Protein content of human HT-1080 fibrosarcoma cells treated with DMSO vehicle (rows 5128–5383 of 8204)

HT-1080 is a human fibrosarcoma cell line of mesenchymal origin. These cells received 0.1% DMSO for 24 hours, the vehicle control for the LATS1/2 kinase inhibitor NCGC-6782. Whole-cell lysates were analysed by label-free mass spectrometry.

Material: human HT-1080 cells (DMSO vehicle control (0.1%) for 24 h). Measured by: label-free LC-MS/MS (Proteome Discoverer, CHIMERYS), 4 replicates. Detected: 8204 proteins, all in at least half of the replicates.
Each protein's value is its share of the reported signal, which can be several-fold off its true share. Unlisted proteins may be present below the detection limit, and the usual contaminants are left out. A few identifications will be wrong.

Folylpolyglutamate synthase, mitochondrial (FPGS): 7.6 ppm; Metalloproteinase inhibitor 2 (TIMP2): 7.6 ppm; ETS domain-containing transcription factor ERF (ERF): 7.6 ppm; Cyclin-A2 (CCNA2): 7.6 ppm; Trafficking protein particle complex subunit 2-like protein (TRAPPC2L): 7.6 ppm; Peroxisomal targeting signal 1 receptor (PEX5): 7.6 ppm; Tensin-2 (TNS2): 7.6 ppm; MAP7 domain-containing protein 2 (MAP7D2): 7.6 ppm; UPF0488 protein C8orf33 (C8orf33): 7.6 ppm; Probable ATP-dependent RNA helicase DHX34 (DHX34): 7.6 ppm.
Acylphosphatase-1 (ACYP1): 7.6 ppm; Akirin-2 (AKIRIN2): 7.6 ppm; D-glutamate cyclase, mitochondrial (DGLUCY): 7.6 ppm; Splicing factor Cactin (CACTIN): 7.6 ppm; Oxysterol-binding protein-related protein 5 (OSBPL5): 7.6 ppm; Condensin-2 complex subunit H2 (NCAPH2): 7.6 ppm; S-adenosyl-L-methionine-dependent tRNA 4-demethylwyosine synthase TYW1 (TYW1): 7.6 ppm; Telomerase RNA component interacting RNase (TRIR): 7.6 ppm; 5-taurinomethyluridine-[tRNA] synthase subunit MTO1, mitochondrial (MTO1): 7.6 ppm; UPF0598 protein C8orf82 (C8orf82): 7.6 ppm.
N-acetylglucosamine-6-phosphate deacetylase (AMDHD2): 7.5 ppm; Transmembrane protein 263 (TMEM263): 7.5 ppm; Trafficking protein particle complex subunit 6B (TRAPPC6B): 7.5 ppm; Macrophage-capping protein (CAPG): 7.5 ppm; POZ-, AT hook-, and zinc finger-containing protein 1 (PATZ1): 7.5 ppm; Zinc finger protein with KRAB and SCAN domains 8 (ZKSCAN8): 7.5 ppm; Tubulin alpha-8 chain (TUBA8): 7.5 ppm; Transcriptional adapter 3 (TADA3): 7.5 ppm; Centrosomal protein of 44 kDa (CEP44): 7.5 ppm; Pre-mRNA-splicing factor 18 (PRPF18): 7.5 ppm.
Zinc finger and BTB domain-containing protein 21 (ZBTB21): 7.5 ppm; Nucleoside diphosphate kinase 6 (NME6): 7.5 ppm; Signal peptidase complex catalytic subunit SEC11C (SEC11C): 7.5 ppm; Protein KTI12 homolog (KTI12): 7.5 ppm; R3H domain-containing protein 1 (R3HDM1): 7.5 ppm; Protein Jade-1 (JADE1): 7.5 ppm; Coronin-2B (CORO2B): 7.5 ppm; FAS-associated death domain protein (FADD): 7.4 ppm; Bridge-like lipid transfer protein family member 3B (BLTP3B): 7.4 ppm; Ataxin-3 (ATXN3): 7.4 ppm.
Serine/threonine-protein kinase Chk2 (CHEK2): 7.4 ppm; Origin recognition complex subunit 1 (ORC1): 7.4 ppm; Calcineurin-binding protein cabin-1 (CABIN1): 7.4 ppm; Cytoplasmic tRNA 2-thiolation protein 2 (CTU2): 7.4 ppm; Kinetochore-associated protein NSL1 homolog (NSL1): 7.4 ppm; Protein SSXT (SS18): 7.4 ppm; Protein spinster homolog 1 (SPNS1): 7.4 ppm; Short-chain specific acyl-CoA dehydrogenase, mitochondrial (ACADS): 7.4 ppm; UDP-N-acetylhexosamine pyrophosphorylase-like protein 1 (UAP1L1): 7.4 ppm; Ribonuclease H2 subunit C (RNASEH2C): 7.4 ppm.
PRELI domain containing protein 3B (PRELID3B): 7.4 ppm; Rab11 family-interacting protein 1 (RAB11FIP1): 7.4 ppm; Poly(rC)-binding protein 4 (PCBP4): 7.4 ppm; Arylsulfatase A (ARSA): 7.4 ppm; Transcription factor Sp1 (SP1): 7.4 ppm; Plakophilin-3 (PKP3): 7.4 ppm; Separin (ESPL1): 7.4 ppm; Alpha-1,3-mannosyl-glycoprotein 4-beta-N-acetylglucosaminyltransferase B (MGAT4B): 7.4 ppm; Phosphorylase b kinase regulatory subunit alpha, liver isoform (PHKA2): 7.4 ppm; Mitochondrial ubiquitin ligase activator of NFKB 1 (MUL1): 7.3 ppm.
Ribonuclease H2 subunit A (RNASEH2A): 7.3 ppm; DDB1- and CUL4-associated factor 6 (DCAF6): 7.3 ppm; 5'-3' DNA helicase ZGRF1 (ZGRF1): 7.3 ppm; Upstream stimulatory factor 1 (USF1): 7.3 ppm; Folliculin (FLCN): 7.3 ppm; E3 ubiquitin-protein ligase RNF126 (RNF126): 7.3 ppm; Nonsense-mediated mRNA decay factor SMG5 (SMG5): 7.3 ppm; Cell cycle progression protein 1 (CCPG1): 7.3 ppm; F-box only protein 28 (FBXO28): 7.3 ppm; 6-phosphofructo-2-kinase/fructose-2,6-bisphosphatase 3 (PFKFB3): 7.3 ppm.
TBC1 domain family member 22A (TBC1D22A): 7.3 ppm; Zinc finger protein 768 (ZNF768): 7.3 ppm; CKLF-like MARVEL transmembrane domain-containing protein 6 (CMTM6): 7.3 ppm; Ceramide synthase 6 (CERS6): 7.3 ppm; E3 ubiquitin-protein ligase MSL2 (MSL2): 7.2 ppm; F-box only protein 30 (FBXO30): 7.2 ppm; Myomegalin (PDE4DIP): 7.2 ppm; Membrane-bound glycerophospholipid O-acyltransferase 2 (MBOAT2): 7.2 ppm; Mothers against decapentaplegic homolog 2 (SMAD2): 7.2 ppm; Zinc finger and BTB domain-containing protein 10 (ZBTB10): 7.2 ppm.
Pleckstrin homology-like domain family A member 2 (PHLDA2): 7.2 ppm; SUN domain-containing ossification factor (SUCO): 7.2 ppm; Holliday junction recognition protein (HJURP): 7.2 ppm; Protein eva-1 homolog A (EVA1A): 7.2 ppm; UL16-binding protein 2 (ULBP2): 7.2 ppm; Mitogen-activated protein kinase kinase kinase 1 (MAP3K1): 7.2 ppm; ADP-ribosylation factor-related protein 1 (ARFRP1): 7.2 ppm; Guanine nucleotide-binding protein G(I)/G(S)/G(O) subunit gamma-10 (GNG10): 7.2 ppm; COMM domain-containing protein 7 (COMMD7): 7.2 ppm; B-cell receptor CD22 (CD22): 7.2 ppm.
Copper chaperone for superoxide dismutase (CCS): 7.2 ppm; FK506-binding protein-like (FKBPL): 7.2 ppm; WD repeat-containing protein 62 (WDR62): 7.2 ppm; Protein LZIC (LZIC): 7.1 ppm; Rap guanine nucleotide exchange factor 2 (RAPGEF2): 7.1 ppm; Son of sevenless homolog 1 (SOS1): 7.1 ppm; N-acetylglucosamine-1-phosphodiester alpha-N-acetylglucosaminidase (NAGPA): 7.1 ppm; Centrosome-associated protein 350 (CEP350): 7.1 ppm; E3 ubiquitin-protein ligase RNF138 (RNF138): 7.1 ppm; Sterile alpha motif domain-containing protein 9-like (SAMD9L): 7.1 ppm.
Cyclin-L1 (CCNL1): 7.1 ppm; BRCA1-associated RING domain protein 1 (BARD1): 7.1 ppm; Polyhomeotic-like protein 3 (PHC3): 7.1 ppm; TNF receptor-associated factor 6 (TRAF6): 7.1 ppm; Mitochondrial adenyl nucleotide antiporter SLC25A25 (SLC25A25): 7.1 ppm; Ubiquilin-4 (UBQLN4): 7.1 ppm; Phospholipid phosphatase 3 (PLPP3): 7.1 ppm; Transmembrane and coiled-coil domains protein 1 (TMCC1): 7.1 ppm; Phosphatidylinositol 4-kinase beta (PI4KB): 7.1 ppm; ETS-related transcription factor Elf-2 (ELF2): 7.1 ppm.
Calretinin (CALB2): 7.1 ppm; Ubiquitin carboxyl-terminal hydrolase MINDY-3 (MINDY3): 7.1 ppm; Transmembrane protein 164 (TMEM164): 7 ppm; Osteoclast-stimulating factor 1 (OSTF1): 7 ppm; Large ribosomal subunit protein bL32m (MRPL32): 7 ppm; Nucleoside diphosphate-linked moiety X motif 6 (NUDT6): 7 ppm; Target of rapamycin complex subunit LST8 (MLST8): 7 ppm; Glycogen phosphorylase, muscle form (PYGM): 7 ppm; DDB1- and CUL4-associated factor 10 (DCAF10): 7 ppm; Calcium uniporter regulatory subunit MCUb, mitochondrial (MCUB): 7 ppm.
Tetratricopeptide repeat protein 14 (TTC14): 7 ppm; F-box only protein 3 (FBXO3): 7 ppm; DENN domain-containing protein 4C (DENND4C): 7 ppm; Lysine-specific demethylase 5C (KDM5C): 7 ppm; Apoptosis-stimulating of p53 protein 2 (TP53BP2): 7 ppm; Probable N-acetyltransferase 14 (NAT14): 7 ppm; 2-oxoglutarate and iron-dependent oxygenase JMJD4 (JMJD4): 7 ppm; ADP-ribosylation factor-binding protein GGA3 (GGA3): 7 ppm; Succinate dehydrogenase assembly factor 2, mitochondrial (SDHAF2): 7 ppm; Vitamin K-dependent gamma-carboxylase (GGCX): 7 ppm.
Dymeclin (DYM): 7 ppm; FAST kinase domain-containing protein 3, mitochondrial (FASTKD3): 7 ppm; Rapamycin-insensitive companion of mTOR (RICTOR): 7 ppm; Intron Large complex component GCFC2 (GCFC2): 7 ppm; Histone-lysine N-methyltransferase 2C (KMT2C): 6.9 ppm; Elongator complex protein 4 (ELP4): 6.9 ppm; Lysosomal thioesterase PPT2 (PPT2): 6.9 ppm; Vacuolar protein sorting-associated protein 37A (VPS37A): 6.9 ppm; Disintegrin and metalloproteinase domain-containing protein 19 (ADAM19): 6.9 ppm; Prenylated Rab acceptor protein 1 (RABAC1): 6.9 ppm.
Histone H2A type 2-B (H2AC21): 6.9 ppm, seen in 3 of 4; Suppressor of tumorigenicity 7 protein (ST7): 6.9 ppm; Plasma membrane ascorbate-dependent reductase CYBRD1 (CYBRD1): 6.9 ppm; PDZ and LIM domain protein 2 (PDLIM2): 6.9 ppm; Sorting nexin-7 (SNX7): 6.9 ppm; DNA oxidative demethylase ALKBH2 (ALKBH2): 6.9 ppm; Ribosomal protein S6 kinase alpha-4 (RPS6KA4): 6.9 ppm; TAF5-like RNA polymerase II p300/CBP-associated factor-associated factor 65 kDa subunit 5L (TAF5L): 6.8 ppm; Sorting nexin-14 (SNX14): 6.8 ppm; Cell death regulator Aven (AVEN): 6.8 ppm.
Hyccin (HYCC1): 6.8 ppm; NOP protein chaperone 1 (NOPCHAP1): 6.8 ppm; Furin (FURIN): 6.8 ppm; F-box only protein 11 (FBXO11): 6.8 ppm; Di-N-acetylchitobiase (CTBS): 6.8 ppm; Cytoplasmic tRNA 2-thiolation protein 1 (CTU1): 6.8 ppm; Activating molecule in BECN1-regulated autophagy protein 1 (AMBRA1): 6.8 ppm; Suppressor of fused homolog (SUFU): 6.8 ppm; Nucleoporin NUP42 (NUP42): 6.8 ppm; Nuclear envelope phosphatase-regulatory subunit 1 (CNEP1R1): 6.8 ppm.
NLR family member X1 (NLRX1): 6.8 ppm; WD repeat-containing protein 91 (WDR91): 6.8 ppm; Phospholipase D2 (PLD2): 6.8 ppm; Follistatin (FST): 6.8 ppm; Protein-tyrosine sulfotransferase 1 (TPST1): 6.8 ppm; Acyl-coenzyme A diphosphatase FITM2 (FITM2): 6.8 ppm; G-protein coupled receptor-associated sorting protein 2 (GPRASP2): 6.8 ppm, seen in 3 of 4; RNA-binding protein 4B (RBM4B): 6.8 ppm; 40S small subunit processome assembly factor 1 (FSAF1): 6.7 ppm; Proline-rich protein 11 (PRR11): 6.7 ppm.
HAUS augmin-like complex subunit 8 (HAUS8): 6.7 ppm; E3 ubiquitin-protein ligase RNF25 (RNF25): 6.7 ppm; Solute carrier family 15 member 4 (SLC15A4): 6.7 ppm; Bcl-2 homologous antagonist/killer (BAK1): 6.7 ppm; Toll-like receptor 3 (TLR3): 6.7 ppm; Transforming growth factor beta-2 proprotein (TGFB2): 6.7 ppm; Ubinuclein-1 (UBN1): 6.7 ppm; Cytochrome c oxidase assembly factor 1 homolog (COA1): 6.7 ppm; MOB kinase activator 3A (MOB3A): 6.7 ppm; NEDD4-like E3 ubiquitin-protein ligase WWP2 (WWP2): 6.7 ppm.
Disabled homolog 2-interacting protein (DAB2IP): 6.7 ppm; Non-structural maintenance of chromosomes element 1 homolog (NSMCE1): 6.7 ppm; Serine/threonine-protein kinase D2 (PRKD2): 6.7 ppm; Calcium/calmodulin-dependent protein kinase type II subunit delta (CAMK2D): 6.7 ppm; Ubiquitin-like modifier-activating enzyme 7 (UBA7): 6.7 ppm; Retinoblastoma-like protein 1 (RBL1): 6.7 ppm; Protein yippee-like 5 (YPEL5): 6.7 ppm; Contactin-associated protein-like 3 (CNTNAP3): 6.7 ppm; Calcium-binding and coiled-coil domain-containing protein 2 (CALCOCO2): 6.7 ppm; Methyl-CpG-binding domain protein 4 (MBD4): 6.7 ppm.
T-complex protein 11-like protein 1 (TCP11L1): 6.7 ppm; Coronin-2A (CORO2A): 6.7 ppm; Diphosphoinositol polyphosphate phosphohydrolase 2 (NUDT4): 6.7 ppm; Cytochrome c oxidase assembly factor 4 homolog, mitochondrial (COA4): 6.7 ppm; ADP-ribose glycohydrolase MACROD1 (MACROD1): 6.7 ppm; F-box/LRR-repeat protein 20 (FBXL20): 6.7 ppm; Protein NPAT (NPAT): 6.6 ppm; cAMP-dependent protein kinase type II-beta regulatory subunit (PRKAR2B): 6.6 ppm; Transmembrane protein with metallophosphoesterase domain (TMPPE): 6.6 ppm; snRNA-activating protein complex subunit 4 (SNAPC4): 6.6 ppm.
Protein-L-histidine N-pros-methyltransferase (METTL9): 6.6 ppm; Arylsulfatase B (ARSB): 6.6 ppm; Large ribosomal subunit protein mL42 (MRPL42): 6.6 ppm; Phosphatidylinositol-3,5-bisphosphate 3-phosphatase MTMR2 (MTMR2): 6.6 ppm; Uracil-DNA glycosylase (UNG): 6.6 ppm; Ketosamine-3-kinase (FN3KRP): 6.6 ppm; Glycerophosphocholine phosphodiesterase GPCPD1 (GPCPD1): 6.6 ppm; DmX-like protein 1 (DMXL1): 6.6 ppm; Magnesium transporter NIPA1 (NIPA1): 6.6 ppm; Peptidyl-prolyl cis-trans isomerase NIMA-interacting 4 (PIN4): 6.6 ppm.
Echinoderm microtubule-associated protein-like 2 (EML2): 6.6 ppm; C-Maf-inducing protein (CMIP): 6.6 ppm; 6-phosphofructo-2-kinase/fructose-2,6-bisphosphatase 4 (PFKFB4): 6.6 ppm; Vacuolar ATPase assembly protein VMA12 (VMA12): 6.6 ppm; COX assembly mitochondrial protein 2 homolog (CMC2): 6.6 ppm; Ras-related protein Rab-33B (RAB33B): 6.6 ppm; Metalloproteinase inhibitor 1 (TIMP1): 6.6 ppm; Mammalian ependymin-related protein 1 (EPDR1): 6.6 ppm; DNA annealing helicase and endonuclease ZRANB3 (ZRANB3): 6.5 ppm; DGAT1/2-independent enzyme synthesizing storage lipids (TMEM68): 6.5 ppm.
CDGSH iron-sulfur domain-containing protein 3, mitochondrial (CISD3): 6.5 ppm; Solute carrier family 23 member 2 (SLC23A2): 6.5 ppm; Forkhead box protein K2 (FOXK2): 6.5 ppm; tRNA (guanine-N(7)-)-methyltransferase non-catalytic subunit WDR4 (WDR4): 6.5 ppm; Cytochrome c oxidase subunit 7A2-like, mitochondrial (COX7A2L): 6.5 ppm; Calpain-7 (CAPN7): 6.5 ppm; Ganglioside-induced differentiation-associated protein 2 (GDAP2): 6.5 ppm; Exostosin-like 2 (EXTL2): 6.5 ppm; Probable proline--tRNA ligase, mitochondrial (PARS2): 6.5 ppm; TCF3 fusion partner (TFPT): 6.5 ppm.
Steroid hormone receptor ERR1 (ESRRA): 6.5 ppm; Protein unc-93 homolog B1 (UNC93B1): 6.5 ppm; HAUS augmin-like complex subunit 3 (HAUS3): 6.5 ppm; cAMP-dependent protein kinase catalytic subunit alpha (PRKACA): 6.5 ppm; Probable thioesterase PNKD (PNKD): 6.5 ppm; Vesicle transport protein GOT1B (GOLT1B): 6.5 ppm; Thioredoxin domain-containing protein 15 (TXNDC15): 6.5 ppm; Transcriptional regulator Kaiso (ZBTB33): 6.5 ppm; Nidogen-1 (NID1): 6.5 ppm; Rho guanine nucleotide exchange factor 6 (ARHGEF6): 6.5 ppm.
GH3 domain-containing protein (GHDC): 6.5 ppm; E3 ubiquitin-protein ligase TRIM13 (TRIM13): 6.5 ppm; Dual specificity protein phosphatase 4 (DUSP4): 6.4 ppm; Heat shock 70 kDa protein 6 (HSPA6): 6.4 ppm; DNA polymerase delta subunit 4 (POLD4): 6.4 ppm; Pleckstrin homology domain-containing family M member 2 (PLEKHM2): 6.4 ppm; Cell division cycle-associated 7-like protein (CDCA7L): 6.4 ppm; Breast cancer metastasis-suppressor 1-like protein (BRMS1L): 6.4 ppm; DNA replication complex GINS protein PSF2 (GINS2): 6.4 ppm; DnaJ homolog subfamily C member 15 (DNAJC15): 6.4 ppm.
Regulator of MON1-CCZ1 complex (RMC1): 6.4 ppm; ER membrane protein complex subunit 10 (EMC10): 6.4 ppm; Protein unc-119 homolog B (UNC119B): 6.4 ppm; Spindlin interactor and repressor of chromatin-binding protein (SPINDOC): 6.4 ppm; STING ER exit protein (STEEP1): 6.4 ppm; Coatomer subunit zeta-2 (COPZ2): 6.4 ppm.